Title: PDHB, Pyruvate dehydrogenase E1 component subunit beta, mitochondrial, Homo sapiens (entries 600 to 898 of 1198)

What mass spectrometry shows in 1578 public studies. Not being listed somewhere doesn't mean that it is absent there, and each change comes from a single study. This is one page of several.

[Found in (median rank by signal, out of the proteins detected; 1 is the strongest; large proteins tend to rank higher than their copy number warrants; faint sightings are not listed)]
meibomian gland carcinoma cells: no. 870 of 3800 (1 study)
epidermis of skin equivalent: no. 860 of 3700 (1 study)
JeKo-1 cells: no. 1100 of 5500 (1 study)
SET-2 cells: no. 1100 of 5900 (1 study)
NB1 cells: no. 1300 of 8300 (2 studies, 940 to 1700)
ML-2 cells: no. 1100 of 5800 (1 study)
intracellular in epithelial cells (Pseudomonas aeruginosa with Homo sapiens): no. 930 of 4200 (1 study)
brain parenchyma: no. 340 of 570 (1 study)
SUIT-2.028 cells: no. 600 of 1700 (1 study)
BeWo b30 cells: no. 910 of 4000 (1 study)
endothelial cells: no. 740 of 2700 (2 studies, 360 to 1100)
H441 cells: no. 1300 of 7600 (3 studies, 1200 to 1300)
HT-29 cells: no. 1200 of 7100 (6 studies, 870 to 1500)
H1944 cells: no. 740 of 2700 (1 study)
JHOC-5 cells: no. 1200 of 6900 (2 studies, 1000 to 1400)
bone marrow leukemic blasts: no. 670 of 2200 (1 study)
testicular peritubular cells: no. 730 of 2600 (2 studies, 630 to 830)
colorectal tumor: no. 920 of 4000 (5 studies, 450 to 1200)
H226 cells: no. 810 of 3100 (1 study)
adipose-derived stem cells: no. 800 of 3100 (1 study)
cortical neurons: no. 680 of 2200 (1 study)
lung alveoli: no. 600 of 1700 (1 study)
pancreatic ductal adenocarcinoma xenograft (Homo sapiens with Mus musculus): no. 780 of 2800 (1 study)
BxPC-3 cells: no. 850 of 3300 (3 studies, 770 to 850)
dental pulp: no. 430 of 870 (1 study)
DLD-1 cells: no. 910 of 3800 (9 studies, middle half 800 to 970)
colon submucosa/wall: no. 810 of 3000 (1 study)
primary hepatocytes: no. 1000 of 4900 (3 studies, 880 to 1000)
alveolar type 2 epithelial cells: no. 750 of 2600 (1 study)
RPE1 cells: no. 810 of 3000 (5 studies, 640 to 1600)
RCC4 cells: no. 1200 of 6300 (1 study)
HGEK-16 gingival keratinocytes (Homo sapiens with Aggregatibacter actinomycetemcomitans): no. 850 of 3300 (1 study)
coronary artery smooth muscle cells: no. 890 of 3600 (2 studies, 840 to 940)
TIG-3 cells: no. 1200 of 6700 (1 study)
SeAx cells: no. 870 of 3500 (1 study)
SK-N-BE(2) cells (Homo sapiens with Human alphaherpesvirus 3): no. 1100 of 5600 (1 study)
A549-ACE2 cells (Homo sapiens with Severe acute respiratory syndrome coronavirus 2): no. 1100 of 5700 (3 studies, 630 to 1200)
meninges: no. 780 of 2800 (2 studies, 240 to 1300)
stem cell-derived cerebral organoids: no. 1100 of 5600 (1 study)
HMEC-1 cells: no. 860 of 3300 (1 study)
T2 cells: no. 1000 of 4700 (1 study)
92-1 cells: no. 810 of 2900 (1 study)
DAOY cells: no. 1200 of 5900 (2 studies, 1100 to 1200)
SGBS preadipocytes: no. 770 of 2600 (1 study)
trigeminal ganglion: no. 720 of 2300 (1 study)
MDA-MB-231-LM2 cells: no. 1100 of 5600 (1 study)
pancreatic β-like cell spheroids: no. 730 of 2400 (1 study)
melanoma: no. 1300 of 7300 (3 studies, 1000 to 1300)
NCI-H1650 cells: no. 870 of 3300 (1 study)
air-liquid interface bronchial epithelial cultures (Homo sapiens with Rhinovirus C): no. 660 of 1900 (1 study)
HPNE cells: no. 1100 of 4900 (1 study)
epithelial cells: no. 810 of 2900 (1 study)
HPB-ALL cells: no. 870 of 3200 (1 study)
OCI-AML3 cells: no. 1000 of 4300 (3 studies, 840 to 1100)
A549 cells (Homo sapiens with Severe acute respiratory syndrome coronavirus 2): no. 980 of 4100 (4 studies, 460 to 2200)
Capan-2 cells: no. 750 of 2400 (3 studies, 630 to 810)
HCC827 cells: no. 1000 of 4500 (2 studies, 420 to 1600)
sonicate fluid: no. 800 of 2700 (1 study)
intestinal epithelial cell monolayers: no. 1100 of 5500 (1 study)
liver sinusoidal endothelial cells: no. 1300 of 6800 (1 study)
distal colon: no. 610 of 1600 (1 study)
bone marrow mesenchymal stem cells: no. 980 of 4000 (3 studies, 890 to 1300)
143B cells: no. 1000 of 4500 (1 study)
midbrain organoids: no. 1000 of 4400 (2 studies, 800 to 1300)
femoral artery: no. 940 of 3600 (1 study)
HEL92.1.7 cells: no. 1200 of 5800 (1 study)
OKF6/TERT1 cells: no. 1000 of 4100 (1 study)
brain microvascular endothelial cells: no. 1100 of 4900 (5 studies, 980 to 1300)
proximal colon: no. 620 of 1600 (1 study)
H460 cells: no. 1100 of 4800 (2 studies, 970 to 1200)
EGI-1 cells: no. 1200 of 5800 (1 study)
terminal ileum: no. 610 of 1500 (1 study)
bone marrow stromal cells: no. 840 of 2800 (2 studies, 790 to 880)
articular chondrocytes: no. 1300 of 7200 (1 study)
PL-21 cells: no. 1200 of 5700 (1 study)
myotubes: no. 800 of 2500 (3 studies, 310 to 920)
hTERT RPE-1 cells: no. 1300 of 7100 (3 studies, 1200 to 2000)
internal thoracic artery endothelial cells: no. 870 of 3000 (1 study)
hTERT-BJ-5ta fibroblasts: no. 760 of 2300 (1 study)
MCF-7 cells: no. 1000 of 4200 (33 studies, middle half 800 to 1300)
EOL-1 cells: no. 1200 of 5900 (1 study)
gastric tumor tissue immune cells: no. 640 of 1600 (1 study)
endometrium: no. 1000 of 4000 (1 study)
epidermal keratinocytes: no. 870 of 2900 (3 studies, 570 to 1100)
fibroblasts: no. 1200 of 5700 (6 studies, 440 to 1700)
MCF7 and T47D cells: no. 1400 of 7400 (1 study)
GSC456 glioblastoma stem cells: no. 1300 of 7000 (1 study)
KM12 cells: no. 1200 of 5500 (2 studies, 830 to 1600)
UPMD2 cells: no. 900 of 3200 (1 study)
NCM460 cells: no. 590 of 1300 (1 study)
SU-DIPGXIII cells: no. 820 of 2600 (1 study)
vertebra: no. 1200 of 5700 (1 study)
ACHN cells: no. 950 of 3400 (1 study)
HPAF-II cells: no. 850 of 2700 (3 studies, 680 to 1000)
skeletal muscle myotubes: no. 960 of 3400 (2 studies, 900 to 1000)
BJ fibroblasts: no. 820 of 2500 (1 study)
HLE-B3 cells: no. 1100 of 4600 (1 study)
Caki-1 cells: no. 770 of 2200 (3 studies, 620 to 940)
glomerulus: no. 710 of 1800 (4 studies, 640 to 750)
HD-MB03 cells: no. 1100 of 4300 (2 studies, 680 to 1500)
A549-ACE2 cells (Homo sapiens with Severe acute respiratory syndrome-related coronavirus): no. 1200 of 5700 (1 study)
pelvis: no. 1200 of 5400 (1 study)
lung airway cells: no. 640 of 1500 (1 study)
frontal lobe: no. 900 of 3000 (1 study)
bone marrow reticulocytes: no. 700 of 1700 (1 study)
monocytes (Homo sapiens with Zika virus): no. 890 of 2800 (1 study)
HT-1080 cells: no. 1200 of 5000 (5 studies, 620 to 1300)
glomeruli: no. 1000 of 3800 (2 studies, 910 to 1200)
SCaBER cells: no. 1200 of 5400 (1 study)
dermis: no. 800 of 2300 (3 studies, 360 to 840)
colon organoids: no. 980 of 3300 (3 studies, 870 to 1400)
SiHa cells: no. 640 of 1400 (1 study)
786-O cells: no. 740 of 1900 (2 studies, 510 to 960)
low-density neutrophils: no. 960 of 3200 (1 study)
iPSC-derived skeletal muscle cells: no. 580 of 1200 (1 study)
WI-38 cells: no. 850 of 2500 (1 study)
VM-Cub-1 cells: no. 830 of 2400 (1 study)
HGEK-16 gingival keratinocytes (Homo sapiens with Aggregatibacter aphrophilus): no. 980 of 3300 (1 study)
HCT-15 cells: no. 1300 of 5900 (2 studies, 920 to 1700)
uterosacral ligament: no. 510 of 870 (1 study)
WM-266-4 cells: no. 860 of 2500 (1 study)
patient-derived glioblastoma cells: no. 1100 of 4100 (1 study)
prostate tumor xenograft: no. 670 of 1500 (1 study)
HaCaT cells: no. 1100 of 3900 (7 studies, 290 to 2400)
circulating osteoprogenitor cells: no. 920 of 2900 (1 study)
hepatocytes: no. 1000 of 3500 (7 studies, 820 to 1300)
1BR3-hTERT cells: no. 1500 of 7400 (1 study)
cultured adipocytes: no. 1400 of 6000 (1 study)
H1975 cells: no. 960 of 3000 (1 study)
macrophages: no. 1100 of 3600 (2 studies, 820 to 1300)
CFPAC-1 cells: no. 820 of 2200 (2 studies, 780 to 850)
lung: no. 990 of 3200 (10 studies, middle half 750 to 1100)
Ewing sarcoma cells: no. 1500 of 7300 (1 study)
MKN cells: no. 830 of 2200 (1 study)
HGEK-16 gingival keratinocytes: no. 980 of 3100 (1 study)
HPAC cells: no. 860 of 2400 (3 studies, 690 to 1100)
melanoma tumor: no. 920 of 2700 (1 study)
teratoma: no. 1000 of 3400 (1 study)
hematopoietic stem cells: no. 1000 of 3500 (1 study)
monocytes: no. 950 of 2900 (4 studies, 700 to 1300)
HGEK-16 gingival keratinocytes (Homo sapiens with Aggregatibacter aphrophilus with Aggregatibacter actinomycetemcomitans): no. 1000 of 3300 (1 study)
cartilage chondrocytes: no. 990 of 3100 (1 study)
A431/CCKBR cells: no. 1100 of 3500 (1 study)
Burkitt lymphoma tumor: no. 1200 of 4900 (1 study)
bone marrow stromal stem cells: no. 1100 of 3700 (1 study)
WPMY-1 cells: no. 990 of 3100 (1 study)
aortic valve: no. 1100 of 3800 (1 study)
cardiac fibroblasts: no. 1000 of 3200 (2 studies, 740 to 1300)
platelets: no. 1000 of 3300 (6 studies, 840 to 1700)
NLF cells: no. 1100 of 3600 (1 study)
mural thrombus: no. 750 of 1700 (1 study)
dental pulp stem cells: no. 1200 of 4400 (1 study)
EA.hy926 cells: no. 1600 of 7900 (2 studies, 820 to 2400)
skeletal muscle organoids: no. 550 of 920 (1 study)
anus: no. 920 of 2600 (1 study)
hepatocyte spheroids: no. 1000 of 3200 (3 studies, 480 to 1200)
NCI-H1568 cells: no. 1500 of 7200 (1 study)
head and neck squamous cell carcinoma tumor: no. 1800 of 9200 (1 study)
pluripotent stem cell-derived neurons: no. 1200 of 4100 (1 study)
appendix: no. 820 of 2000 (1 study)
gastric tumor stroma: no. 720 of 1500 (1 study)
gastric tumor tissue: no. 710 of 1500 (1 study)
chorionic villi: no. 630 of 1100 (2 studies, 380 to 870)
bone marrow mesenchymal progenitor cells: no. 1100 of 3500 (1 study)
low-grade serous ovarian cancer cells: no. 1100 of 3400 (1 study)
LN-229 cells: no. 1000 of 2900 (1 study)
carotid atherosclerotic plaque: no. 1000 of 3000 (2 studies, 780 to 1300)
oral squamous cell carcinoma tissue: no. 770 of 1700 (1 study)
Huh-7 Lunet cells: no. 980 of 2700 (1 study)
mammary gland: no. 580 of 950 (1 study)
MDA-MB-436 cells: no. 770 of 1600 (1 study)
intermediate monocytes: no. 1200 of 4100 (1 study)
bronchial epithelial cells: no. 1200 of 3700 (3 studies, 520 to 1800)
blood platelets: no. 850 of 1900 (3 studies, 630 to 1000)
LNCaP AI cells: no. 1600 of 6700 (1 study)
cervical squamous cell carcinoma cells: no. 1600 of 6300 (1 study)
amnion: no. 900 of 2100 (1 study)
intervertebral disc: no. 730 of 1400 (1 study)
ES-2 cells: no. 1400 of 4800 (1 study)
mesenchymal stem cells: no. 1400 of 4800 (4 studies, 300 to 2000)
infrarenal aorta: no. 950 of 2300 (1 study)
pancreatic tumor stroma: no. 860 of 1900 (1 study)
alveoli: no. 740 of 1400 (1 study)
ovarian clear cell carcinoma cells: no. 1500 of 6100 (1 study)
EBC-1 cells: no. 1400 of 5000 (2 studies, 880 to 1900)
induced regulatory T cells: no. 1200 of 3500 (1 study)
podocytes: no. 1000 of 2700 (2 studies, 650 to 1400)
coronary artery: no. 600 of 880 (1 study)
RT-112 cells: no. 1000 of 2600 (1 study)
HFFF-TERT fibroblasts (Homo sapiens with human cytomegalovirus): no. 1500 of 5800 (1 study)
fibroblasts (Homo sapiens with Murine respirovirus): no. 1700 of 7300 (1 study)
epidermis: no. 980 of 2300 (3 studies, 910 to 1400)
prostate: no. 1000 of 2500 (3 studies, 410 to 1100)
OE33 cells: no. 1400 of 4600 (2 studies, 990 to 1800)
mature scar: no. 780 of 1400 (1 study)
DU145 cells: no. 1600 of 6200 (2 studies, 1600 to 1700)
breast lobules: no. 620 of 900 (1 study)
A-498 cells: no. 1500 of 5300 (2 studies, 1300 to 1800)
MO3.13 cells: no. 900 of 1800 (4 studies, 690 to 1100)
Tig120 fibroblasts: no. 1200 of 3500 (1 study)
duodenum: no. 760 of 1300 (2 studies, 720 to 810)
meningioma: no. 840 of 1600 (2 studies, 650 to 1000)
dermal microvascular endothelial cells: no. 1700 of 6700 (2 studies, 1200 to 2200)
HEL cells: no. 1600 of 5500 (1 study)
differentiated SH-SY5Y cells: no. 780 of 1300 (1 study)
MRC-5 cells: no. 1500 of 4700 (2 studies, 1200 to 1700)
cytotrophoblast progenitor cells: no. 1200 of 2900 (1 study)
MRC-5 cells (Homo sapiens with Simian adenovirus Y25 with Severe acute respiratory syndrome coronavirus 2): no. 1700 of 5900 (1 study)
hESC-derived organoids: no. 1900 of 7200 (1 study)
HPDE cells: no. 1100 of 2500 (1 study)
lymph node: no. 1000 of 2000 (1 study)
skull bone marrow: no. 1500 of 4300 (1 study)
bronchoalveolar lavage fluid: no. 1500 of 4600 (1 study)
HFF cells infected with parasites (Toxoplasma gondii with Homo sapiens): no. 1400 of 4000 (1 study)
H1792 cells: no. 1200 of 2900 (1 study)
myoblasts: no. 1200 of 2700 (2 studies, 980 to 1400)
endometrial stromal cells: no. 830 of 1300 (1 study)
intervertebral disc (Homo sapiens with Mycobacterium tuberculosis): no. 860 of 1400 (1 study)
C1R cells: no. 1100 of 2200 (1 study)
bronchial epithelial cells (Homo sapiens with Severe acute respiratory syndrome coronavirus 2): no. 1700 of 5400 (1 study)
BPH1 cells: no. 940 of 1600 (1 study)
UT-7 cells: no. 1800 of 5900 (1 study)
blood neutrophils: no. 1500 of 4000 (7 studies, 1000 to 1700)
pancreatic stroma: no. 1100 of 2000 (1 study)
3D bone model: no. 1400 of 3300 (1 study)
PANC-1 and stellate cell co-culture: no. 1200 of 2200 (1 study)
bronchial epithelial cells (Homo sapiens with Severe acute respiratory syndrome-related coronavirus): no. 1800 of 5400 (1 study)
pancreatic ductal adenocarcinoma cells: no. 940 of 1400 (1 study)
skull: no. 1600 of 4200 (2 studies, 1000 to 2200)
neuroblastoma cells: no. 1000 of 1600 (3 studies, 340 to 1400)
HFE cells: no. 1000 of 1700 (1 study)
JSQ-3 cells: no. 1400 of 3300 (1 study)
HFE145 cells: no. 1200 of 2400 (1 study)
olfactory mucosa: no. 1500 of 3300 (1 study)
neutrophils: no. 1500 of 3200 (3 studies, 1400 to 2300)
RD cells (Homo sapiens with Enterovirus A71): no. 1300 of 2600 (1 study)
pelvis bone marrow: no. 1900 of 5500 (1 study)
decidua: no. 1100 of 1900 (1 study)
tear fluid: no. 1500 of 3100 (3 studies, 1400 to 2100)
activated CD4+ T cells: no. 1600 of 3400 (1 study)
myoblasts (Homo sapiens with Zika virus): no. 1500 of 3300 (1 study)
SQ20B cells: no. 1500 of 3200 (1 study)
NUGC cells: no. 1300 of 2200 (1 study)
RMG-1 cells: no. 1400 of 2500 (1 study)
MCF7-TR cells: no. 1500 of 3100 (1 study)
stem cell-derived islets: no. 1900 of 4700 (1 study)
stratum corneum: no. 1700 of 3500 (1 study)
HaCaT cells (Homo sapiens with Human alphaherpesvirus 1): no. 2100 of 5800 (1 study)
SCC61 cells: no. 1600 of 3300 (1 study)
ACH-3P cells: no. 1500 of 2600 (1 study)
pleura: no. 2200 of 5500 (1 study)
carotid artery: no. 1400 of 2200 (1 study)
gingival crevicular fluid (Homo sapiens with microbial community): no. 1500 of 2500 (1 study)
KM12L4a cells: no. 2300 of 5600 (1 study)
HFF-1 cells (Homo sapiens with Monkeypox virus): no. 1700 of 3000 (1 study)
vertebra bone marrow: no. 2300 of 5400 (1 study)
K029A cells: no. 2500 of 6600 (1 study)
foreskin fibroblasts: no. 1800 of 3000 (3 studies, 770 to 1800)
HCCLM3 cells: no. 2700 of 5800 (1 study)
blood: no. 2100 of 3400 (1 study)
SEM cells: no. 3300 of 8100 (1 study)

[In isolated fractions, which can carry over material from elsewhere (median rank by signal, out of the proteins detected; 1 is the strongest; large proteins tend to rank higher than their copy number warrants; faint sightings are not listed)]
HEK293T cells, mitochondria: no. 26 of 2800 (3 studies, 16 to 100)
T47D cells, mitochondria: no. 51 of 2100 (1 study)
SH-SY5Y cells, mitochondria: no. 63 of 3000 (1 study)
HAP1 cells, mitochondria: no. 79 of 2700 (1 study)
K562 cells, mitochondria soluble fraction: no. 81 of 2200 (1 study)
induced pluripotent stem cells, mitochondria-enriched membranes: no. 100 of 3300 (1 study)
substantia nigra, synaptosomes: no. 59 of 1100 (1 study)
MDA-MB-231 cells, mitochondria: no. 85 of 2100 (1 study)
HEK293T cells, mitoribosomes: no. 45 of 580 (1 study)
skeletal muscle, mitochondria-enriched fraction: no. 71 of 1100 (1 study)
melanoma cells, 40S ribosomal subunits: no. 53 of 460 (1 study)
fibroblasts, mitochondria: no. 130 of 2300 (1 study)
HEK293 cells, mitochondria: no. 140 of 2900 (7 studies, 37 to 240)
cerebral cortex, synaptoneurosomes: no. 200 of 5400 (1 study)
MCF-12F cells, mitochondria: no. 130 of 2100 (1 study)
HEK293 cells, nucleoplasm: no. 180 of 3700 (2 studies, 110 to 250)
angular gyrus, Sarkosyl-soluble fraction: no. 190 of 4000 (1 study)
HEK293F cells, microsomes: no. 190 of 3500 (1 study)
activated naive B cells, membranes: no. 56 of 290 (1 study)
U2OS cells, mitochondria: no. 150 of 2100 (1 study)
MDA-MB-231 cells, membranes: no. 230 of 4300 (1 study)
PC-3 cells, membranes: no. 240 of 4600 (1 study)
brain white matter, myelin: no. 260 of 4600 (1 study)
retina, RIPA buffer extract: no. 270 of 4600 (1 study)
brain, sarkosyl-insoluble fraction: no. 200 of 2500 (1 study)
K562 cells, mitochondria: no. 230 of 3100 (1 study)
cerebral cortex, synaptosomes: no. 130 of 840 (1 study)
kidney tubulointerstitium, cellular fraction: no. 200 of 2000 (1 study)
dermal fibroblasts, extracellular matrix: no. 180 of 1400 (1 study)
trophectoderm stem cells, nanovesicles: no. 220 of 2100 (1 study)
HD-MB03 cells, nucleus: no. 240 of 2200 (1 study)
kidney organoids, cellular fraction: no. 330 of 4100 (1 study)
adipocytes, mitochondria: no. 230 of 2000 (1 study)
glomerulus, cellular fraction: no. 250 of 2300 (1 study)
engineered vascular tissue, ECM-enriched extract (guanidine): no. 470 of 7800 (1 study)
cerebral cortex, sarkosyl-insoluble fraction: no. 230 of 1800 (1 study)
retinal pigment epithelium, mitochondria-enriched fraction: no. 350 of 4100 (1 study)
IMR-90 cells, insoluble fraction: no. 460 of 7300 (1 study)